Title: Valinomycin versus vehicle in mouse NIH-3T3 fibroblasts: protein changes (1 to 311 of 1244)

Mouse NIH-3T3 fibroblasts were treated with 10 µM valinomycin or DMSO vehicle. Valinomycin is a potassium-selective ionophore that dissipates the mitochondrial membrane potential and induces cytotoxic stress and cell death. Detached cells were discarded before harvest, so the material is the cells still attached to the flask.

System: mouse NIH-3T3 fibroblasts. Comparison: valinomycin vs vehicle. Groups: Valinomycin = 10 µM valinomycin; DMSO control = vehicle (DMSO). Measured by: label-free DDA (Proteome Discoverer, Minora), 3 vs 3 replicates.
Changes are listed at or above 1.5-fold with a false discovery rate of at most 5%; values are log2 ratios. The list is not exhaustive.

Of 2603 proteins compared, 571 were higher and 673 lower in “Valinomycin” than in “DMSO control”.

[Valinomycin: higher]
  BC005624 [Q3TQI7]  +5.6, 3/3 agree
  Hmox1 [P14901]  +4.8, 3/3 agree
  Preb [Q9WUQ2]  +3.7, 3/3 agree
  Chchd2 [Q9D1L0]  +3.6, 3/3 agree
  Anxa8 [O35640]  +3.5, 3/3 agree
  Aldh3a1 [P47739]  +3.4, 3/3 agree
  Eea1 [Q8BL66]  +3.1, 3/3 agree
  Acadsb [Q9DBL1]  +3.0, 3/3 agree
  Ttc4 [Q8R3H9]  +2.9, 3/3 agree
  Dcun1d1 [Q9QZ73]  +2.8, 3/3 agree
  Smn1 [P97801]  +2.7, 3/3 agree
  Chlsn [Q9CXL3]  +2.7, 3/3 agree
  Mmgt1 [Q8K273]  +2.5, 3/3 agree
  Akt1s1 [Q9D1F4]  +2.5, 3/3 agree
  Ero1a [Q8R180]  +2.5, 3/3 agree
  Pmm1 [O35621]  +2.5, 3/3 agree
  Nubp1 [Q9R060]  +2.4, 3/3 agree
  Wipi2 [Q80W47]  +2.3, 3/3 agree
  Ecm1 [Q61508]  +2.3, 3/3 agree
  B2m [P01887]  +2.3, 3/3 agree
  Hmga1 [P17095]  +2.3, 3/3 agree
  Ccdc86 [Q9JJ89]  +2.3, 3/3 agree
  Igfbp6 [P47880]  +2.3, 3/3 agree
  Lum [P51885]  +2.2, 3/3 agree
  Rrp9 [Q91WM3]  +2.2, 3/3 agree
  Sqstm1 [Q64337]  +2.2, 3/3 agree
  Ltv1 [Q6NSQ7]  +2.1, 3/3 agree
  Zc3hav1 [Q3UPF5]  +2.1, 3/3 agree
  Ensa [P60840]  +2.1, 3/3 agree
  Yap1 [P46938]  +2.1, 3/3 agree
  Zyx [Q62523]  +2.0, 3/3 agree
  Chp1 [P61022]  +2.0, 3/3 agree
  Ubqln4 [Q99NB8]  +2.0, 3/3 agree
  Sh3pxd2a [O89032]  +2.0, 3/3 agree
  Dnttip2 [Q8R2M2]  +1.9, 3/3 agree
  Fhl2 [O70433]  +1.9, 3/3 agree
  Srp54 [P14576]  +1.9, 3/3 agree
  Cnpy3 [Q9DAU1]  +1.9, 3/3 agree
  Napg [Q9CWZ7]  +1.9, 3/3 agree
  Mesd [Q9ERE7]  +1.9, 3/3 agree
  Emc6 [Q9CQW0]  +1.9, 3/3 agree
  Fam241a [Q9CZL2]  +1.9, 3/3 agree
  Ppp1r2 [Q9DCL8]  +1.9, 3/3 agree
  Ubqln1 [Q8R317]  +1.9, 3/3 agree
  Rap1a [P62835]  +1.9, 3/3 agree
  Ube2l3 [P68037]  +1.9, 3/3 agree
  Pgm3 [Q9CYR6]  +1.9, 3/3 agree
  Gtf2f2 [Q8R0A0]  +1.9, 3/3 agree
  Osbpl11 [Q8CI95]  +1.9, 3/3 agree
  Edf1 [Q9JMG1]  +1.8, 3/3 agree
  Timm8a1 [Q9WVA2]  +1.8, 3/3 agree
  Rrp7a [Q9D1C9]  +1.8, 3/3 agree
  Rabggta [Q9JHK4]  +1.8, 3/3 agree
  Lsm3 [P62311]  +1.8, 3/3 agree
  Ybx3 [Q9JKB3]  +1.8, 3/3 agree
  Sardh [Q99LB7]  +1.8, 3/3 agree
  Ubqln2 [Q9QZM0]  +1.8, 3/3 agree
  Hmga2 [P52927]  +1.8, 3/3 agree
  Rrp1b [Q91YK2]  +1.7, 3/3 agree
  Tgfb1i1 [Q62219]  +1.7, 3/3 agree
  Tm9sf3 [Q9ET30]  +1.7, 3/3 agree
  Slc7a6os [Q7TPE5]  +1.7, 3/3 agree
  Eif2b2 [Q99LD9]  +1.7, 3/3 agree
  Nme1 [P15532]  +1.7, 3/3 agree
  Dnajc8 [Q6NZB0]  +1.7, 3/3 agree
  Phip [Q8VDD9]  +1.7, 3/3 agree
  Emilin2 [Q8K482]  +1.7, 3/3 agree
  Osbp [Q3B7Z2]  +1.7, 3/3 agree
  Eif1a [Q60872]  +1.7, 3/3 agree
  Vamp8 [O70404]  +1.7, 3/3 agree
  Uchl5 [Q9WUP7]  +1.7, 3/3 agree
  Epn2 [Q8CHU3]  +1.6, 3/3 agree
  Supt6h [Q62383]  +1.6, 3/3 agree
  Ndrg1 [Q62433]  +1.6, 3/3 agree
  Utp14a [Q640M1]  +1.6, 3/3 agree
  Pdgfra [P26618]  +1.6, 3/3 agree
  Tbl3 [Q8C4J7]  +1.6, 3/3 agree

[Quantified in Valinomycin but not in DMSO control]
  Cryab [P23927]  3/3 replicates
  Crocc [Q8CJ40]  3/3 replicates
  Polr2k [Q63871]  3/3 replicates
  Ptk2b [Q9QVP9]  3/3 replicates
  Trmt6 [Q8CE96]  3/3 replicates
  Itsn1 [Q9Z0R4]  3/3 replicates
  Prrc1 [Q3UPH1]  3/3 replicates
  Eif1ad [Q3THJ3]  3/3 replicates
  Galk2 [Q68FH4]  3/3 replicates
  Nol12 [Q8BG17]  3/3 replicates
  Dnajc2 [P54103]  3/3 replicates
  Tars3 [Q8BLY2]  3/3 replicates
  Golga3 [P55937]  3/3 replicates
  Ddah1 [Q9CWS0]  3/3 replicates
  Fam110c [Q8VE94]  3/3 replicates
  Impdh1 [P50096]  3/3 replicates
  Ppp6c [Q9CQR6]  3/3 replicates
  Ppan [Q91YU8]  3/3 replicates
  Fxr2 [Q9WVR4]  3/3 replicates
  C4b [P01029]  3/3 replicates
  Cfap54 [Q8C6S9]  3/3 replicates
  Timm23 [Q9WTQ8]  3/3 replicates
  Lzic [Q8K3C3]  3/3 replicates
  Cip2a [Q8BWY9]  3/3 replicates
  Slc12a2 [P55012]  3/3 replicates
  Ostc [Q78XF5]  3/3 replicates
  Hgs [Q99LI8]  3/3 replicates
  Serpinb1a [Q9D154]  3/3 replicates
  Zer1 [Q80ZJ6]  3/3 replicates
  Alkbh3 [Q8K1E6]  3/3 replicates
  Wasf1 [Q8R5H6]  3/3 replicates
  Zfp2 [P08043]  3/3 replicates
  Bloc1s2 [Q9CWG9]  3/3 replicates
  Nop14 [Q8R3N1]  3/3 replicates
  Nisch [Q80TM9]  3/3 replicates
  Erc1 [Q99MI1]  3/3 replicates
  Iscu [Q9D7P6]  3/3 replicates
  Arl3 [Q9WUL7]  3/3 replicates
  Ghitm [Q91VC9]  3/3 replicates
  Atp13a1 [Q9EPE9]  3/3 replicates
  Hax1 [O35387]  3/3 replicates
  Phf5a [P83870]  3/3 replicates
  Abraxas2 [Q3TCJ1]  3/3 replicates
  Pigt [Q8BXQ2]  3/3 replicates
  Mrpl32 [Q9DCI9]  3/3 replicates
  Morf4l1 [P60762]  3/3 replicates
  Lgmn [O89017]  3/3 replicates
  Rap1b [Q99JI6]  3/3 replicates
  Il1rl1 [P14719]  3/3 replicates
  Rrp15 [Q9CYX7]  3/3 replicates
  Pam16 [Q9CQV1]  3/3 replicates
  Grb2 [Q60631]  3/3 replicates
  Rabgap1 [A2AWA9]  3/3 replicates
  Cdc42se1 [Q8BHL7]  3/3 replicates
  Srfbp1 [Q9CZ91]  3/3 replicates
  Ormdl1 [Q921I0]  3/3 replicates
  Bacc1 [Q9DCT6]  3/3 replicates
  Cmss1 [Q9CZT6]  3/3 replicates
  Cops6 [O88545]  3/3 replicates
  Clns1a [Q61189]  3/3 replicates
  Rimoc1 [Q8BR90]  3/3 replicates
  Hgh1 [Q8C3I8]  3/3 replicates
  Nhp2 [Q9CRB2]  3/3 replicates
  Pcyt1a [P49586]  3/3 replicates
  Rbm34 [Q8C5L7]  3/3 replicates
  Gabpa [Q00422]  3/3 replicates
  Mlf2 [Q99KX1]  3/3 replicates
  Plaur [P35456]  3/3 replicates
  Rexo4 [Q6PAQ4]  3/3 replicates
  Pip4p2 [Q9CZX7]  3/3 replicates
  Dusp3 [Q9D7X3]  3/3 replicates
  Ube2g1 [P62254]  3/3 replicates
  Gripap1 [Q8VD04]  3/3 replicates
  Prkdc [P97313]  3/3 replicates
  Dcaf1 [Q80TR8]  3/3 replicates
  Dpy30 [Q99LT0]  3/3 replicates
  Cdt1 [Q8R4E9]  3/3 replicates
  Bag5 [Q8CI32]  3/3 replicates

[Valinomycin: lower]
  Spats2 [Q8K1N4]  -8.7, 3/3 agree
  Nop16 [Q9CPT5]  -6.2, 3/3 agree
  Dnmt1 [P13864]  -5.1, 3/3 agree
  Cavin3 [Q91VJ2]  -4.8, 3/3 agree
  Arhgap31 [A6X8Z5]  -4.6, 3/3 agree
  Acadl [P51174]  -4.3, 3/3 agree
  Bcap31 [Q61335]  -4.0, 3/3 agree
  Pgm1 [Q9D0F9]  -4.0, 3/3 agree
  Xdh [Q00519]  -3.8, 3/3 agree
  Snx9 [Q91VH2]  -3.8, 3/3 agree
  H3c2 [P84228]  -3.7, 3/3 agree
  Stoml2 [Q99JB2]  -3.6, 3/3 agree
  Asph [Q8BSY0]  -3.5, 3/3 agree
  Pafah1b1 [P63005]  -3.4, 3/3 agree
  Col1a1 [P11087]  -3.3, 3/3 agree
  Msh6 [P54276]  -3.3, 3/3 agree
  Etfa [Q99LC5]  -3.2, 3/3 agree
  Cyp51a1 [Q8K0C4]  -3.0, 3/3 agree
  Smarcc2 [Q6PDG5]  -2.9, 3/3 agree
  S100a13 [P97352]  -2.9, 3/3 agree
  Mvk [Q9R008]  -2.9, 3/3 agree
  Flot1 [O08917]  -2.9, 3/3 agree
  Steap3 [Q8CI59]  -2.8, 3/3 agree
  Efemp1 [Q8BPB5]  -2.8, 3/3 agree
  Dnajb1 [Q9QYJ3]  -2.7, 3/3 agree
  Mki67 [E9PVX6]  -2.7, 3/3 agree
  Irf2bp1 [Q8R3Y8]  -2.7, 3/3 agree
  Colec12 [Q8K4Q8]  -2.7, 3/3 agree
  Atp5me [Q06185]  -2.7, 3/3 agree
  Cspg4 [Q8VHY0]  -2.7, 3/3 agree
  Prim2 [P33610]  -2.7, 3/3 agree
  Stk24 [Q99KH8]  -2.6, 3/3 agree
  Pcm1 [Q9R0L6]  -2.6, 3/3 agree
  Gsr [P47791]  -2.6, 3/3 agree
  Agfg1 [Q8K2K6]  -2.6, 3/3 agree
  Lrrfip2 [Q91WK0]  -2.6, 3/3 agree
  Psmb7 [P70195]  -2.6, 3/3 agree
  Ermp1 [Q3UVK0]  -2.5, 3/3 agree
  Aldh2 [P47738]  -2.5, 3/3 agree
  Cebpz [P53569]  -2.5, 3/3 agree
  Nucb1 [Q02819]  -2.5, 3/3 agree
  Rps27 [Q6ZWU9]  -2.5, 3/3 agree
  Ak3 [Q9WTP7]  -2.5, 3/3 agree
  Gcat [O88986]  -2.4, 3/3 agree
  Rfc4 [Q99J62]  -2.4, 3/3 agree
  Plod1 [Q9R0E2]  -2.4, 3/3 agree
  Pdcd11 [Q6NS46]  -2.4, 3/3 agree
  Ssbp1 [Q9CYR0]  -2.4, 3/3 agree
  Etfb [Q9DCW4]  -2.4, 3/3 agree
  Pdha1 [P35486]  -2.4, 3/3 agree
  Ddx52 [Q8K301]  -2.4, 3/3 agree
  Mcm4 [P49717]  -2.4, 3/3 agree
  Baiap2 [Q8BKX1]  -2.4, 3/3 agree
  Ndc1 [Q8VCB1]  -2.4, 3/3 agree
  Dpf2 [Q61103]  -2.3, 3/3 agree
  Col1a2 [Q01149]  -2.3, 3/3 agree
  Hmgcs1 [Q8JZK9]  -2.3, 3/3 agree
  Fkbp10 [Q61576]  -2.3, 3/3 agree
  Stxbp1 [O08599]  -2.2, 3/3 agree
  Mrc2 [Q64449]  -2.2, 3/3 agree
  Vdac2 [Q60930]  -2.2, 3/3 agree
  Itpr3 [P70227]  -2.2, 3/3 agree
  Adi1 [Q99JT9]  -2.2, 3/3 agree
  Notch2 [O35516]  -2.2, 3/3 agree
  Cdk6 [Q64261]  -2.2, 3/3 agree
  Sntb2 [Q61235]  -2.2, 3/3 agree
  M6pr [P24668]  -2.2, 3/3 agree
  Sdha [Q8K2B3]  -2.1, 3/3 agree
  Klc1 [O88447]  -2.1, 3/3 agree
  Lig1 [P37913]  -2.1, 3/3 agree
  Ddx42 [Q810A7]  -2.1, 3/3 agree
  Nfic [P70255]  -2.1, 3/3 agree
  Vps29 [Q9QZ88]  -2.1, 3/3 agree
  Uqcrb [Q9D855]  -2.0, 3/3 agree
  Dcakd [Q8BHC4]  -2.0, 3/3 agree
  Atp5pf [P97450]  -2.0, 3/3 agree
  Qdpr [Q8BVI4]  -2.0, 3/3 agree
  Plpp3 [Q99JY8]  -2.0, 3/3 agree

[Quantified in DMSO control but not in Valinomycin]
  Col3a1 [P08121]  3/3 replicates
  Glg1 [Q61543]  3/3 replicates
  Rrm1 [P07742]  3/3 replicates
  Phpt1 [Q9DAK9]  3/3 replicates
  Itgav [P43406]  3/3 replicates
  Mrpl43 [Q99N89]  3/3 replicates
  Ptgs1 [P22437]  3/3 replicates
  Raver1 [Q9CW46]  3/3 replicates
  Cd248 [Q91V98]  3/3 replicates
  Prps1 [Q9D7G0]  3/3 replicates
  Top2a [Q01320]  3/3 replicates
  Sh3bgrl3 [Q91VW3]  3/3 replicates
  Isca2 [Q9DCB8]  3/3 replicates
  Ifitm3 [Q9CQW9]  3/3 replicates
  Kgd4 [Q9CQX8]  3/3 replicates
  Cdk1 [P11440]  3/3 replicates
  Arf3 [P61205]  3/3 replicates
  Cox6a1 [P43024]  3/3 replicates
  Rtn3 [Q9ES97]  3/3 replicates
  Dynll1 [P63168]  3/3 replicates
  Pcolce [Q61398]  3/3 replicates
  Acadm [P45952]  3/3 replicates
  Uqcrh [P99028]  3/3 replicates
  Tsfm [Q9CZR8]  3/3 replicates
  Gtf2i [Q9ESZ8]  3/3 replicates
  Msh2 [P43247]  3/3 replicates
  Lox [P28301]  3/3 replicates
  L3hypdh [Q9CXA2]  3/3 replicates
  Agfg2 [Q80WC7]  3/3 replicates
  Sar1a [P36536]  3/3 replicates
  Chmp2a [Q9DB34]  3/3 replicates
  Sod2 [P09671]  3/3 replicates
  Nmral1 [Q8K2T1]  3/3 replicates
  Map1a [Q9QYR6]  3/3 replicates
  Lamtor5 [Q9D1L9]  3/3 replicates
  Ppa2 [Q91VM9]  3/3 replicates
  Macf1 [Q9QXZ0]  3/3 replicates
  Ap1s1 [P61967]  3/3 replicates
  Mrpl46 [Q9EQI8]  3/3 replicates
  Ap2a2 [P17427]  3/3 replicates
  Pmpcb [Q9CXT8]  3/3 replicates
  Cyb5a [P56395]  3/3 replicates
  Adh7 [Q64437]  3/3 replicates
  Lin7c [O88952]  3/3 replicates
  Rfc5 [Q9D0F6]  3/3 replicates
  Col6a2 [Q02788]  3/3 replicates
  Slc25a24 [Q8BMD8]  3/3 replicates
  Slirp [Q9D8T7]  3/3 replicates
  Chtop [Q9CY57]  3/3 replicates
  Stau1 [Q9Z108]  3/3 replicates
  Mycbp [Q9EQS3]  3/3 replicates
  Pdcd4 [Q61823]  3/3 replicates
  Smarcc1 [P97496]  3/3 replicates
  Pitrm1 [Q8K411]  3/3 replicates
  Vps26a [P40336]  3/3 replicates
  Acaa1a [Q921H8]  3/3 replicates
  Acaa2 [Q8BWT1]  3/3 replicates
  Sco2 [Q8VCL2]  3/3 replicates
  Glmp [Q9JHJ3]  3/3 replicates
  Rhog [P84096]  3/3 replicates
  Sacm1l [Q9EP69]  3/3 replicates
  Nab2 [Q61127]  3/3 replicates
  Mpp1 [P70290]  3/3 replicates
  Nemf [Q8CCP0]  3/3 replicates
  Gchfr [P99025]  3/3 replicates
  Pold3 [Q9EQ28]  3/3 replicates
  Prkaca [P05132]  3/3 replicates
  Mrps22 [Q9CXW2]  3/3 replicates
  Ndufs1 [Q91VD9]  3/3 replicates
  Atp6v0d1 [P51863]  3/3 replicates
  Acsl3 [Q9CZW4]  3/3 replicates
  Ctnnb1 [Q02248]  3/3 replicates
  Supt5h [O55201]  3/3 replicates
  Ube2o [Q6ZPJ3]  3/3 replicates
  Txn2 [P97493]  3/3 replicates
  Scd2 [P13011]  3/3 replicates
  Prpf4 [Q9DAW6]  3/3 replicates
  Hectd1 [Q69ZR2]  3/3 replicates

Rising proteins include stress-responsive heme oxygenase 1 and Aldh3a1, and the autophagy components sequestosome-1 (p62) and Wipi2, with Jun detected only after treatment. Proliferation and DNA-replication proteins fall, including Ki-67, Dnmt1 and Msh6, with Top2a and Rrm1 detected only in controls; sterol-synthesis enzymes Cyp51a1 and Mvk and mitochondrial fatty-acid oxidation proteins such as Acadl and Etfa also decrease. Because these cells were under strong toxic stress, some of the very large decreases may reflect degradation or loss of damaged compartments, such as mitochondria, rather than reduced synthesis.